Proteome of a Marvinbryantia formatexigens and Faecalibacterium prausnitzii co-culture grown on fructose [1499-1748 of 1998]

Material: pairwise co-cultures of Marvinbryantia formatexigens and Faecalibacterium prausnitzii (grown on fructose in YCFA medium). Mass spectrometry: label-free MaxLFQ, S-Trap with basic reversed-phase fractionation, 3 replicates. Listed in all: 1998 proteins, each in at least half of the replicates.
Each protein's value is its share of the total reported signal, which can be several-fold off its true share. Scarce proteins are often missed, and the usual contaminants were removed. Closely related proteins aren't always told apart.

Rank,Gene or accession,Name,Matched species,Amount (ppm),Seen in
1499,WP_005930230.1,serine hydrolase,Faecalibacterium prausnitzii,43,3/3
1500,EET62141.1,LPXTG-motif cell wall anchor domain protein,Marvinbryantia formatexigens,43,3/3
1501,WP_005933430.1,single-stranded-DNA-specific exonuclease RecJ,Faecalibacterium prausnitzii,43,3/3
1502,EET60706.1,ethanolamine utilization protein EutJ family protein,Marvinbryantia formatexigens,43,2/3
1503,WP_005936130.1,AAA family ATPase,Faecalibacterium prausnitzii,43,2/3
1504,WP_005933144.1,ABC transporter ATP-binding protein,Faecalibacterium prausnitzii,43,3/3
1505,EET58160.1,cytidylate kinase,Marvinbryantia formatexigens,43,3/3
1506,WP_005932167.1,SPFH domain-containing protein,Faecalibacterium prausnitzii,42,3/3
1507,WP_005932934.1,hypothetical protein,Faecalibacterium prausnitzii,42,2/3
1508,WP_005934514.1,nucleoside hydrolase,Faecalibacterium prausnitzii,42,3/3
1509,EET60479.1,DegT/DnrJ/EryC1/StrS aminotransferase family protein,Marvinbryantia formatexigens,42,3/3
1510,EET62715.1,"putative cob(I)yrinic acid a,c-diamide adenosyltransferase",Marvinbryantia formatexigens,42,3/3
1511,WP_005928941.1,toll/interleukin-1 receptor domain-containing protein,Faecalibacterium prausnitzii,42,3/3
1512,WP_005935240.1,ABC transporter permease,Faecalibacterium prausnitzii,42,2/3
1513,WP_035394632.1,sodium-dependent transporter,Faecalibacterium prausnitzii,42,3/3
1514,WP_005935135.1,ABC transporter ATP-binding protein,Faecalibacterium prausnitzii,42,3/3
1515,WP_035394059.1,"selenide, water dikinase SelD",Faecalibacterium prausnitzii,42,3/3
1516,WP_005934694.1,hypothetical protein,Faecalibacterium prausnitzii,42,2/3
1517,EET62930.1,"glycosyl hydrolase, family 43",Marvinbryantia formatexigens,42,3/3
1518,EET62767.1,"transcriptional regulator, effector binding domain protein",Marvinbryantia formatexigens,41,3/3
1519,EET61217.1,glycosyltransferase 36 associated family protein,Marvinbryantia formatexigens,41,2/3
1520,EET62125.1,"ABC transporter, solute-binding protein",Marvinbryantia formatexigens,41,3/3
1521,EET61577.1,septum site-determining protein MinD,Marvinbryantia formatexigens,41,3/3
1522,EET62160.1,DHHA2 domain protein,Marvinbryantia formatexigens,41,3/3
1523,WP_005935331.1,hypothetical protein,Faecalibacterium prausnitzii,41,2/3
1524,WP_005932271.1,D-2-hydroxyacid dehydrogenase,Faecalibacterium prausnitzii,41,3/3
1525,EET60059.1,protein MraZ,Marvinbryantia formatexigens,41,2/3
1526,WP_035394230.1,TetR family transcriptional regulator,Faecalibacterium prausnitzii,41,2/3
1527,EET58212.1,ribosome-binding factor A,Marvinbryantia formatexigens,41,3/3
1528,WP_005935125.1,hypothetical protein,Faecalibacterium prausnitzii,41,3/3
1529,WP_005931157.1,ArsC family transcriptional regulator,Faecalibacterium prausnitzii,41,2/3
1530,EET61537.1,nicotinate-nucleotide adenylyltransferase,Marvinbryantia formatexigens,41,3/3
1531,WP_005936003.1,ABC transporter ATP-binding protein,Faecalibacterium prausnitzii,41,2/3
1532,WP_035393996.1,16S rRNA (adenine(1518)-N(6)/adenine(1519)-N(6))-dimethyltransferase RsmA,Faecalibacterium prausnitzii,40,3/3
1533,EET61528.1,HDIG domain protein,Marvinbryantia formatexigens,40,3/3
1534,WP_005932727.1,glutamate 5-kinase,Faecalibacterium prausnitzii,40,3/3
1535,WP_005929329.1,glycosyltransferase family 2 protein,Faecalibacterium prausnitzii,40,2/3
1536,EET59850.1,"glutamine synthetase, type I",Marvinbryantia formatexigens,40,3/3
1537,WP_005934383.1,DNA mismatch repair endonuclease MutL,Faecalibacterium prausnitzii,40,3/3
1538,WP_005932967.1,carboxynorspermidine decarboxylase,Faecalibacterium prausnitzii,40,3/3
1539,EET60717.1,"ethanolamine utilization protein, EutP",Marvinbryantia formatexigens,40,2/3
1540,WP_005935569.1,Holliday junction resolvase RuvX,Faecalibacterium prausnitzii,40,3/3
1541,WP_005932782.1,dephospho-CoA kinase,Faecalibacterium prausnitzii,40,3/3
1542,WP_005931800.1,tRNA (guanosine(37)-N1)-methyltransferase TrmD,Faecalibacterium prausnitzii,40,2/3
1543,WP_005933111.1,DNA topoisomerase,Faecalibacterium prausnitzii,40,3/3
1544,WP_099357202.1,hydratase,Faecalibacterium prausnitzii,39,3/3
1545,WP_099357218.1,M23 family metallopeptidase,Faecalibacterium prausnitzii,39,3/3
1546,EET59926.1,ThiF family protein,Marvinbryantia formatexigens,39,3/3
1547,WP_035394907.1,ACT domain-containing protein,Faecalibacterium prausnitzii,39,2/3
1548,WP_035393210.1,acetylglutamate kinase,Faecalibacterium prausnitzii,39,3/3
1549,WP_005933185.1,gamma-glutamyl-gamma-aminobutyrate hydrolase family protein,Faecalibacterium prausnitzii,39,3/3
1550,WP_035394251.1,"cysteine desulfurase, partial",Faecalibacterium prausnitzii,39,3/3
1551,EET59160.1,UDP-N-acetylmuramoyl-tripeptide--D-alanyl-D-alanine ligase,Marvinbryantia formatexigens,39,3/3
1552,WP_035395016.1,fructose-bisphosphatase class III,Faecalibacterium prausnitzii,39,3/3
1553,EET61056.1,methylglyoxal synthase,Marvinbryantia formatexigens,39,2/3
1554,EET62928.1,Alpha-L-arabinofuranosidase domain protein,Marvinbryantia formatexigens,39,3/3
1555,WP_005932871.1,endopeptidase La,Faecalibacterium prausnitzii,39,3/3
1556,EET59203.1,ATP-dependent chaperone protein ClpB,Marvinbryantia formatexigens,39,3/3
1557,EET59898.1,ATPase family associated with various cellular activities (AAA),Marvinbryantia formatexigens,39,3/3
1558,EET58503.1,polyprenyl synthetase,Marvinbryantia formatexigens,38,2/3
1559,WP_005929212.1,leucine-rich repeat domain-containing protein,Faecalibacterium prausnitzii,38,3/3
1560,WP_005931087.1,NAD-dependent epimerase/dehydratase family protein,Faecalibacterium prausnitzii,38,3/3
1561,EET60416.1,hypothetical protein BRYFOR_07612,Marvinbryantia formatexigens,38,3/3
1562,EET58643.1,4Fe-4S binding domain protein,Marvinbryantia formatexigens,38,2/3
1563,WP_005935600.1,4-(cytidine 5'-diphospho)-2-C-methyl-D-erythritol kinase,Faecalibacterium prausnitzii,38,3/3
1564,WP_005931907.1,molybdopterin-guanine dinucleotide biosynthesis protein B,Faecalibacterium prausnitzii,38,3/3
1565,EET59681.1,glycosyl hydrolase family 38 N-terminal domain protein,Marvinbryantia formatexigens,38,2/3
1566,EET62343.1,putative precorrin-8X methylmutase,Marvinbryantia formatexigens,38,2/3
1567,WP_005932827.1,tRNA 2-thiocytidine(32) synthetase TtcA,Faecalibacterium prausnitzii,38,3/3
1568,EET59532.1,anaerobic ribonucleoside-triphosphate reductase,Marvinbryantia formatexigens,38,3/3
1569,WP_005931596.1,recombination protein RecR,Faecalibacterium prausnitzii,38,3/3
1570,EET58767.1,PHP domain protein,Marvinbryantia formatexigens,38,3/3
1571,WP_005929319.1,ABC transporter ATP-binding protein,Faecalibacterium prausnitzii,38,3/3
1572,EET58408.1,hypothetical protein BRYFOR_09637,Marvinbryantia formatexigens,38,3/3
1573,WP_005936477.1,HlyC/CorC family transporter,Faecalibacterium prausnitzii,38,2/3
1574,EET58890.1,CobQ/CobB/MinD/ParA nucleotide binding domain protein,Marvinbryantia formatexigens,37,3/3
1575,WP_035394800.1,BMP family ABC transporter substrate-binding protein,Faecalibacterium prausnitzii,37,3/3
1576,EET61017.1,"1,4-alpha-glucan branching enzyme",Marvinbryantia formatexigens,37,3/3
1577,WP_099357177.1,ABC transporter ATP-binding protein,Faecalibacterium prausnitzii,37,3/3
1578,WP_005929062.1,D-alanyl-D-alanine carboxypeptidase,Faecalibacterium prausnitzii,37,2/3
1579,EET58210.1,tRNA pseudouridine synthase B,Marvinbryantia formatexigens,37,2/3
1580,EET61620.1,CoA binding domain protein,Marvinbryantia formatexigens,37,2/3
1581,EET58817.1,cell envelope-like function transcriptional attenuator common domain protein,Marvinbryantia formatexigens,37,2/3
1582,WP_035393799.1,ATP-binding protein,Faecalibacterium prausnitzii,37,3/3
1583,WP_005934311.1,DNA polymerase III subunit alpha,Faecalibacterium prausnitzii,37,2/3
1584,EET58522.1,"dinuclear metal center protein, YbgI family",Marvinbryantia formatexigens,37,2/3
1585,EET60048.1,kinase domain protein,Marvinbryantia formatexigens,37,3/3
1586,WP_005931758.1,type III pantothenate kinase,Faecalibacterium prausnitzii,37,2/3
1587,EET62639.1,hypothetical protein BRYFOR_05674,Marvinbryantia formatexigens,37,2/3
1588,EET60703.1,Respiratory-chain NADH dehydrogenase 51 Kd subunit,Marvinbryantia formatexigens,37,3/3
1589,WP_005934336.1,protein translocase subunit SecF,Faecalibacterium prausnitzii,37,2/3
1590,WP_005936589.1,hypothetical protein,Faecalibacterium prausnitzii,37,3/3
1591,EET62909.1,"efflux ABC transporter, permease protein",Marvinbryantia formatexigens,37,3/3
1592,EET60040.1,"UDP-N-acetylmuramoyl-L-alanyl-D-glutamate--2,6-diaminopimelate ligase",Marvinbryantia formatexigens,37,3/3
1593,EET59749.1,phosphoglycerate mutase family protein,Marvinbryantia formatexigens,36,2/3
1594,WP_035393323.1,23S rRNA (uracil(1939)-C(5))-methyltransferase RlmD,Faecalibacterium prausnitzii,36,3/3
1595,EET62822.1,oligoendopeptidase F,Marvinbryantia formatexigens,36,3/3
1596,EET61031.1,cell wall-binding repeat protein,Marvinbryantia formatexigens,36,3/3
1597,WP_005928448.1,hypothetical protein,Faecalibacterium prausnitzii,36,3/3
1598,WP_005933102.1,"1,4-alpha-glucan branching protein GlgB",Faecalibacterium prausnitzii,36,3/3
1599,WP_005934245.1,Gfo/Idh/MocA family oxidoreductase,Faecalibacterium prausnitzii,36,3/3
1600,EET60226.1,phosphopantothenoylcysteine decarboxylase/phosphopantothenate--cysteine ligase,Marvinbryantia formatexigens,36,3/3
1601,WP_005930473.1,response regulator,Faecalibacterium prausnitzii,36,2/3
1602,EET61447.1,"ABC transporter, permease protein",Marvinbryantia formatexigens,36,2/3
1603,EET58627.1,"translation initiation factor IF-2, partial",Marvinbryantia formatexigens,36,2/3
1604,WP_005933436.1,D-tyrosyl-tRNA(Tyr) deacylase,Faecalibacterium prausnitzii,36,3/3
1605,WP_005932373.1,DUF975 family protein,Faecalibacterium prausnitzii,36,3/3
1606,WP_035394516.1,polysaccharide biosynthesis protein,Faecalibacterium prausnitzii,35,3/3
1607,WP_005929161.1,tRNA uridine-5-carboxymethylaminomethyl(34) synthesis GTPase MnmE,Faecalibacterium prausnitzii,35,2/3
1608,WP_035394385.1,ACT domain-containing protein,Faecalibacterium prausnitzii,35,2/3
1609,EET59557.1,hypothetical protein BRYFOR_08413,Marvinbryantia formatexigens,35,3/3
1610,WP_005932640.1,sugar phosphate isomerase/epimerase,Faecalibacterium prausnitzii,35,3/3
1611,WP_005935238.1,ATP-binding cassette domain-containing protein,Faecalibacterium prausnitzii,35,3/3
1612,WP_005934432.1,ROK family protein,Faecalibacterium prausnitzii,35,3/3
1613,EET61379.1,hypothetical protein BRYFOR_06554,Marvinbryantia formatexigens,35,2/3
1614,EET61579.1,"penicillin-binding protein, transpeptidase domain protein",Marvinbryantia formatexigens,35,2/3
1615,WP_035393171.1,chorismate mutase,Faecalibacterium prausnitzii,35,3/3
1616,EET62347.1,hydroxymethylbilane synthase,Marvinbryantia formatexigens,35,2/3
1617,WP_099357276.1,gluconolactonase,Faecalibacterium prausnitzii,35,3/3
1618,EET60591.1,hypothetical protein BRYFOR_07409,Marvinbryantia formatexigens,35,3/3
1619,EET62205.1,"ABC transporter, permease protein",Marvinbryantia formatexigens,35,3/3
1620,WP_035394383.1,protein BmrU,Faecalibacterium prausnitzii,34,3/3
1621,EET60548.1,hypothetical protein BRYFOR_07365,Marvinbryantia formatexigens,34,3/3
1622,WP_005928434.1,shikimate kinase,Faecalibacterium prausnitzii,34,3/3
1623,WP_005934680.1,hypothetical protein,Faecalibacterium prausnitzii,34,3/3
1624,WP_005934775.1,DUF1273 family protein,Faecalibacterium prausnitzii,34,2/3
1625,EET62793.1,sugar-binding domain protein,Marvinbryantia formatexigens,34,3/3
1626,WP_005934047.1,redox-active protein,Faecalibacterium prausnitzii,34,2/3
1627,WP_035393658.1,RluA family pseudouridine synthase,Faecalibacterium prausnitzii,34,3/3
1628,WP_005934391.1,endonuclease III,Faecalibacterium prausnitzii,34,2/3
1629,EET58395.1,response regulator receiver domain protein,Marvinbryantia formatexigens,34,2/3
1630,WP_035393230.1,hypothetical protein,Faecalibacterium prausnitzii,34,2/3
1631,WP_005929053.1,YfcE family phosphodiesterase,Faecalibacterium prausnitzii,34,2/3
1632,EET59560.1,"acetyltransferase, GNAT family",Marvinbryantia formatexigens,34,2/3
1633,EET59554.1,"EDD domain protein, DegV family",Marvinbryantia formatexigens,34,3/3
1634,EET58523.1,phosphoribulokinase/uridine kinase family protein,Marvinbryantia formatexigens,34,3/3
1635,WP_099357296.1,FtsX-like permease family protein,Faecalibacterium prausnitzii,34,3/3
1636,WP_099357326.1,UvrD-helicase domain-containing protein,Faecalibacterium prausnitzii,34,3/3
1637,WP_005929282.1,serine O-acetyltransferase,Faecalibacterium prausnitzii,33,3/3
1638,WP_035394030.1,glycosyltransferase family 4 protein,Faecalibacterium prausnitzii,33,3/3
1639,EET59156.1,putative serine O-acetyltransferase,Marvinbryantia formatexigens,33,3/3
1640,EET62012.1,hypothetical protein BRYFOR_06206,Marvinbryantia formatexigens,33,3/3
1641,WP_005934943.1,sugar ABC transporter permease,Faecalibacterium prausnitzii,33,2/3
1642,EET60698.1,"acetyltransferase, GNAT family",Marvinbryantia formatexigens,33,3/3
1643,EET61938.1,RelA/SpoT family protein,Marvinbryantia formatexigens,33,2/3
1644,WP_035394116.1,tRNA (cytidine(34)-2'-O)-methyltransferase,Faecalibacterium prausnitzii,33,2/3
1645,EET59308.1,ribonuclease R,Marvinbryantia formatexigens,33,2/3
1646,EET59597.1,Sua5/YciO/YrdC/YwlC family protein,Marvinbryantia formatexigens,33,3/3
1647,WP_005928732.1,cadmium-translocating P-type ATPase,Faecalibacterium prausnitzii,33,3/3
1648,EET59852.1,hypothetical protein BRYFOR_08226,Marvinbryantia formatexigens,33,3/3
1649,EET61522.1,magnesium transporter,Marvinbryantia formatexigens,33,2/3
1650,EET59150.1,hypothetical protein BRYFOR_08864,Marvinbryantia formatexigens,33,2/3
1651,EET61771.1,"DNA-directed RNA polymerase, omega subunit",Marvinbryantia formatexigens,32,2/3
1652,EET61027.1,magnesium transporter,Marvinbryantia formatexigens,32,2/3
1653,EET60252.1,"transcriptional regulator, LuxR family",Marvinbryantia formatexigens,32,3/3
1654,EET60374.1,putative repressor LexA,Marvinbryantia formatexigens,32,2/3
1655,WP_005934351.1,ribonuclease HII,Faecalibacterium prausnitzii,32,3/3
1656,EET58607.1,"ABC transporter, solute-binding protein",Marvinbryantia formatexigens,32,3/3
1657,EET59831.1,divergent AAA domain protein,Marvinbryantia formatexigens,32,3/3
1658,WP_005930935.1,excinuclease ABC subunit UvrB,Faecalibacterium prausnitzii,32,2/3
1659,WP_005929841.1,BREX-1 system phosphatase PglZ type A,Faecalibacterium prausnitzii,32,2/3
1660,WP_035393213.1,hypothetical protein,Faecalibacterium prausnitzii,32,3/3
1661,EET61114.1,S1 RNA binding domain protein,Marvinbryantia formatexigens,32,2/3
1662,EET60955.1,cysteine synthase A,Marvinbryantia formatexigens,32,3/3
1663,WP_005930583.1,DUF4300 family protein,Faecalibacterium prausnitzii,32,2/3
1664,EET59754.1,cupin domain protein,Marvinbryantia formatexigens,31,3/3
1665,WP_035395023.1,ABC transporter ATP-binding protein,Faecalibacterium prausnitzii,31,2/3
1666,WP_005935153.1,RnfABCDGE type electron transport complex subunit A,Faecalibacterium prausnitzii,31,2/3
1667,EET62667.1,RNA polymerase factor sigma-70,Marvinbryantia formatexigens,31,3/3
1668,WP_005934683.1,helix-turn-helix domain-containing protein,Faecalibacterium prausnitzii,31,2/3
1669,WP_005931854.1,replicative DNA helicase,Faecalibacterium prausnitzii,31,3/3
1670,WP_005933418.1,TIGR00159 family protein,Faecalibacterium prausnitzii,31,2/3
1671,EET61692.1,ribonuclease HII,Marvinbryantia formatexigens,31,3/3
1672,EET59601.1,cytidine and deoxycytidylate deaminase zinc-binding region,Marvinbryantia formatexigens,31,2/3
1673,WP_005931941.1,ABC transporter ATP-binding protein,Faecalibacterium prausnitzii,31,2/3
1674,EET61711.1,"putative ACR, COG1399",Marvinbryantia formatexigens,31,3/3
1675,EET60976.1,homocysteine S-methyltransferase,Marvinbryantia formatexigens,31,3/3
1676,WP_005934745.1,helix-turn-helix transcriptional regulator,Faecalibacterium prausnitzii,31,2/3
1677,EET59148.1,glycosyl hydrolase family 3 N-terminal domain protein,Marvinbryantia formatexigens,31,2/3
1678,WP_005933507.1,cation:proton antiporter,Faecalibacterium prausnitzii,31,3/3
1679,EET62622.1,"ABC transporter, permease protein",Marvinbryantia formatexigens,30,2/3
1680,EET61395.1,ferritin-like protein,Marvinbryantia formatexigens,30,2/3
1681,EET59528.1,putative FeS assembly ATPase SufC,Marvinbryantia formatexigens,30,2/3
1682,WP_005931898.1,"GTP 3',8-cyclase MoaA",Faecalibacterium prausnitzii,30,3/3
1683,EET59642.1,beta-galactosidase trimerization domain protein,Marvinbryantia formatexigens,30,3/3
1684,EET58437.1,radical SAM domain protein,Marvinbryantia formatexigens,30,2/3
1685,EET59848.1,diaminopimelate epimerase,Marvinbryantia formatexigens,30,3/3
1686,EET62461.1,hypothetical protein BRYFOR_05496,Marvinbryantia formatexigens,30,3/3
1687,EET62573.1,ferrous iron transport protein B,Marvinbryantia formatexigens,30,3/3
1688,WP_005934672.1,aminoacetone oxidase family FAD-binding enzyme,Faecalibacterium prausnitzii,30,3/3
1689,WP_035394859.1,carbohydrate ABC transporter substrate-binding protein,Faecalibacterium prausnitzii,30,2/3
1690,WP_005934566.1,hypothetical protein,Faecalibacterium prausnitzii,29,2/3
1691,WP_005930064.1,PASTA domain-containing protein,Faecalibacterium prausnitzii,29,2/3
1692,WP_005920841.1,DUF4869 domain-containing protein,Faecalibacterium prausnitzii,29,3/3
1693,WP_035394076.1,acyl-ACP thioesterase,Faecalibacterium prausnitzii,29,3/3
1694,WP_005934867.1,Holliday junction branch migration protein RuvA,Faecalibacterium prausnitzii,29,2/3
1695,EET61867.1,hypothetical protein BRYFOR_06059,Marvinbryantia formatexigens,29,3/3
1696,EET62342.1,putative adenosylcobyric acid synthase (glutamine-hydrolyzing),Marvinbryantia formatexigens,29,2/3
1697,EET58267.1,histidinol-phosphate transaminase,Marvinbryantia formatexigens,29,3/3
1698,EET61039.1,hypothetical protein BRYFOR_07107,Marvinbryantia formatexigens,29,2/3
1699,EET61022.1,putative glycogen debranching enzyme GlgX,Marvinbryantia formatexigens,29,3/3
1700,WP_005930570.1,DNA primase,Faecalibacterium prausnitzii,29,2/3
1701,WP_035393594.1,transcriptional regulator,Faecalibacterium prausnitzii,29,3/3
1702,EET62330.1,hypothetical protein BRYFOR_05363,Marvinbryantia formatexigens,28,2/3
1703,WP_005929228.1,LysR family transcriptional regulator,Faecalibacterium prausnitzii,28,3/3
1704,EET60088.1,hypothetical protein BRYFOR_07939,Marvinbryantia formatexigens,28,3/3
1705,EET62522.1,"imidazole glycerol phosphate synthase, glutamine amidotransferase subunit",Marvinbryantia formatexigens,28,3/3
1706,WP_099357298.1,DUF1934 domain-containing protein,Faecalibacterium prausnitzii,28,2/3
1707,WP_005934317.1,UDP-N-acetylmuramate dehydrogenase,Faecalibacterium prausnitzii,28,3/3
1708,WP_035393287.1,exodeoxyribonuclease III,Faecalibacterium prausnitzii,28,3/3
1709,WP_005929305.1,1-acyl-sn-glycerol-3-phosphate acyltransferase,Faecalibacterium prausnitzii,28,3/3
1710,WP_005930953.1,DNA recombination protein RmuC,Faecalibacterium prausnitzii,28,3/3
1711,EET61780.1,shikimate dehydrogenase,Marvinbryantia formatexigens,27,3/3
1712,WP_005935129.1,D-alanyl-D-alanine carboxypeptidase,Faecalibacterium prausnitzii,27,3/3
1713,WP_005934508.1,NAD(P)-dependent oxidoreductase,Faecalibacterium prausnitzii,27,2/3
1714,EET61769.1,ribosomal protein S12 methylthiotransferase RimO,Marvinbryantia formatexigens,27,2/3
1715,EET60490.1,"glycosyltransferase, group 2 family protein",Marvinbryantia formatexigens,27,2/3
1716,WP_005934882.1,CDP-diacylglycerol--glycerol-3-phosphate 3-phosphatidyltransferase,Faecalibacterium prausnitzii,27,2/3
1717,EET60304.1,23S rRNA (uracil-5-)-methyltransferase RumA,Marvinbryantia formatexigens,27,3/3
1718,WP_005930084.1,glycoside hydrolase family 2,Faecalibacterium prausnitzii,27,2/3
1719,WP_005933132.1,bifunctional oligoribonuclease/PAP phosphatase NrnA,Faecalibacterium prausnitzii,27,3/3
1720,WP_035393752.1,ketopantoate reductase family protein,Faecalibacterium prausnitzii,27,2/3
1721,EET59006.1,putative hydrolase,Marvinbryantia formatexigens,27,2/3
1722,WP_005935632.1,hypothetical protein,Faecalibacterium prausnitzii,27,3/3
1723,EET58626.1,hypothetical protein BRYFOR_09462,Marvinbryantia formatexigens,27,2/3
1724,WP_005933375.1,hypothetical protein,Faecalibacterium prausnitzii,27,2/3
1725,WP_005932346.1,septum formation inhibitor Maf,Faecalibacterium prausnitzii,27,2/3
1726,WP_099357237.1,chromosome segregation protein SMC,Faecalibacterium prausnitzii,27,3/3
1727,EET62261.1,"glycosyl hydrolase, family 88",Marvinbryantia formatexigens,27,2/3
1728,WP_082210776.1,alpha/beta hydrolase,Faecalibacterium prausnitzii,27,2/3
1729,WP_117533470.1,XRE family transcriptional regulator,Faecalibacterium prausnitzii,26,2/3
1730,WP_005934961.1,glycosyltransferase,Faecalibacterium prausnitzii,26,3/3
1731,WP_005928426.1,3-phosphoshikimate 1-carboxyvinyltransferase,Faecalibacterium prausnitzii,26,3/3
1732,EET59723.1,"transcriptional regulator, LacI family",Marvinbryantia formatexigens,26,3/3
1733,EET60811.1,response regulator receiver domain protein,Marvinbryantia formatexigens,26,2/3
1734,WP_005928412.1,type I pullulanase,Faecalibacterium prausnitzii,26,3/3
1735,WP_005934771.1,type I restriction endonuclease subunit R,Faecalibacterium prausnitzii,26,2/3
1736,EET58642.1,ParB-like protein,Marvinbryantia formatexigens,26,3/3
1737,WP_005929216.1,hypothetical protein,Faecalibacterium prausnitzii,26,2/3
1738,EET58295.1,aspartate--tRNA ligase,Marvinbryantia formatexigens,26,2/3
1739,WP_005934652.1,GNAT family N-acetyltransferase,Faecalibacterium prausnitzii,26,2/3
1740,EET60116.1,ribosomal protein S14p/S29e,Marvinbryantia formatexigens,26,2/3
1741,WP_005928757.1,MarR family transcriptional regulator,Faecalibacterium prausnitzii,26,2/3
1742,WP_005934524.1,Rrf2 family transcriptional regulator,Faecalibacterium prausnitzii,25,2/3
1743,WP_035393724.1,DNA translocase FtsK,Faecalibacterium prausnitzii,25,3/3
1744,EET60138.1,bacterial membrane protein YfhO,Marvinbryantia formatexigens,25,3/3
1745,WP_005928422.1,prephenate dehydrogenase,Faecalibacterium prausnitzii,25,3/3
1746,WP_005936586.1,hypothetical protein,Faecalibacterium prausnitzii,25,2/3
1747,WP_099357271.1,restriction endonuclease subunit S,Faecalibacterium prausnitzii,25,2/3
1748,EET58269.1,hypothetical protein BRYFOR_09790,Marvinbryantia formatexigens,25,3/3